**SPATA5 (Vesicle-fusing ATPase), Homo sapiens**

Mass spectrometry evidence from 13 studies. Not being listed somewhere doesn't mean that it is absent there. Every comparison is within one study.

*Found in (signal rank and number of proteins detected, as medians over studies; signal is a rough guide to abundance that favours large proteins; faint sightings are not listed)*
* T-ALL cells — rank 1400 of 7500 (1 study)
* NALM-6 cells — rank 1500 of 8100 (1 study)
* neural progenitor cells — rank 1500 of 4900 (2 studies, 1200 to 1800)
* A549-ACE2 cells (Homo sapiens with Severe acute respiratory syndrome coronavirus 2) — rank 2100 of 6300 (1 study)
* T24 cells — rank 2100 of 5700 (1 study)
* A549-ACE2 cells — rank 2300 of 6300 (1 study)
* OKF6/TERT1 cells — rank 2100 of 4100 (1 study)
* iPSC-derived astrocytes (Homo sapiens with JC polyomavirus) — rank 3700 of 7600 (1 study)
* pancreatic islets — rank 3000 of 4700 (1 study)
* brain microvascular endothelial cells — rank 3200 of 5100 (2 studies, 3100 to 3200)

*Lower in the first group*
* proliferative early-passage human IMR90 lung fibroblasts; Inflachromene (5 days) vs untreated: 1.7-fold (n=3)
* human iPSC-derived cardiomyocytes; day 60 vs day 5 of maturation, cTnC D65A mutant: 2.3-fold (n=3)